== Effect of 5-fluorouracil on plasma amino acids in CT26 tumour-bearing mice ==

BALB/c mice with subcutaneous CT26 colon tumours received 5-fluorouracil (5-FU) at 50 mg/kg intraperitoneally in two three-day cycles, or no treatment. 5-FU is a pyrimidine analogue that inhibits thymidylate synthase, and in this model it induces cachexia. Plasma amino acids and related metabolites were quantified by targeted LC-MS/MS.

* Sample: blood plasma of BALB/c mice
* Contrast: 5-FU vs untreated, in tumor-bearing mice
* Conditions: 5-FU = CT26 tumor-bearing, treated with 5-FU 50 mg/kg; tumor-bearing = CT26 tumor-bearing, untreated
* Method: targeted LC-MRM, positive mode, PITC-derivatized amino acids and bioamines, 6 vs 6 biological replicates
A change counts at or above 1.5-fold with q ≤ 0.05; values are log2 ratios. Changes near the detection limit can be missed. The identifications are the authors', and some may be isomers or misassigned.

Of 21 compounds tested, 2 were higher and 1 lower in “5-FU” than in “tumor-bearing”.

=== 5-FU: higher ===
* Methionine sulfoxide — +0.8
* Kynurenine — +0.7

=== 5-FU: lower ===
* 4-Hydroxyproline — -1.4

Kynurenine, the first stable product of tryptophan breakdown along a route induced by inflammation, rises with 5-FU. So does methionine sulfoxide, a marker of methionine oxidation, while 4-hydroxyproline, a collagen-derived amino acid, falls.